Trafficking protein particle complex 13 (TRAPPC13), Chlorocebus sabaeus

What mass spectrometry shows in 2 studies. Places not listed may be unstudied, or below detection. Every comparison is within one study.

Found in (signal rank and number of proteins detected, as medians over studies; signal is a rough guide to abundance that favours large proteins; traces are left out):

- Vero E6 cells; no. 2300 of 4000 (1 study)
- Vero E6 cells (Chlorocebus sabaeus with Severe acute respiratory syndrome coronavirus 2); no. 2800 of 4300 (1 study)
- COS-7 cells; no. 5400 of 7900 (1 study)